## Aged versus young male mouse tear fluid proteome

Tear fluid from aged male C57BL/6 mice, aged 52 to 87 weeks, was compared with that of young males aged 8 to 10 weeks, each sample coming from a single animal. Proteins were quantified by data-independent acquisition mass spectrometry. Exocrine gland-secreted peptide 1 (ESP1) is a male-specific peptide released into tears that acts on the vomeronasal organ of other mice.

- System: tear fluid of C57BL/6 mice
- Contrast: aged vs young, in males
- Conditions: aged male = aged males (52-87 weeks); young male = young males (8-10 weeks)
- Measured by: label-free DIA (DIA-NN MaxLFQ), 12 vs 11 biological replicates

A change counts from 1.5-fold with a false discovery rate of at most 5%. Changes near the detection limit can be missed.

Of 1331 proteins compared, 26 were higher and 3 lower in “aged male” than in “young male”.

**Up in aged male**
Exocrine gland-secreted peptide 1 (Esp1): 13x, 12/12 agree; Ig kappa chain V-II region 26-10 (P01631): 6.4x, 12/12 agree; Ig alpha chain C region (P01878): 6.1x, 11/12 agree; Immunoglobulin J chain (Jchain): 5.4x, 11/12 agree; Immunoglobulin kappa constant (Igkc): 4.7x, 11/12 agree; Ig heavy chain V region AC38 205.12 (P06330): 4.5x, 12/12 agree; Ig heavy chain V region 5-84 (P18525): 4.1x, 12/12 agree; Immunoglobulin kappa chain variable 9-120 (Igkv9-120): 3.9x, 12/12 agree; Murinoglobulin-1 (Mug1): 3.9x, 12/12 agree; Alpha-2-macroglobulin-like protein 1 (A2ml1): 3.5x, 12/12 agree; Immunoglobulin heavy constant gamma 2B (Ighg2b): 3.5x, 12/12 agree; MLV-related proviral Env polyprotein (P10404): 3.4x, 11/12 agree; Ig lambda-1 chain C region (P01843): 2.7x, 12/12 agree.
Keratin, type II cytoskeletal 4 (Krt4): 2.6x, 11/11 agree; Carbonic anhydrase 6 (Ca6): 2.5x, 11/12 agree; C-C motif chemokine 9 (Ccl9): 2.4x, 11/12 agree; Scavenger receptor cysteine-rich domain-containing protein DMBT1 (Dmbt1): 2.3x, 11/12 agree; Coagulation factor V (F5): 2.2x, 11/12 agree; Low-density lipoprotein receptor-related protein 2 (Lrp2): 2.2x, 12/12 agree; Nidogen-2 (Nid2): 2.2x, 12/12 agree; Pulmonary surfactant-associated protein D (Sftpd): 2.1x, 11/12 agree; Lysophospholipase D GDPD3 (Gdpd3): 2.1x, 11/12 agree; Peptidoglycan recognition protein 1 (Pglyrp1): 2x, 11/12 agree; Cystatin-C (Cst3): 1.9x, 11/12 agree; Keratin, type II cytoskeletal 8 (Krt8): 1.8x, 11/11 agree; Keratin, type I cytoskeletal 13 (Krt13): 1.7x, 11/12 agree.

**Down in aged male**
WAP four-disulfide core domain protein 12 (Wfdc12): 3.5x, 12/12 agree; Protein FAM3D (Fam3d): 3.3x, 12/12 agree; Fibrinogen gamma chain (Fgg): 1.9x, 12/12 agree.

Many of the larger increases are immunoglobulin parts: IgA alpha constant region, J chain, kappa chains and IgG2b, pointing to more secretory antibody at the ocular surface with age. ESP1 rises most strongly, about 13-fold. The aged group spans a wide age range.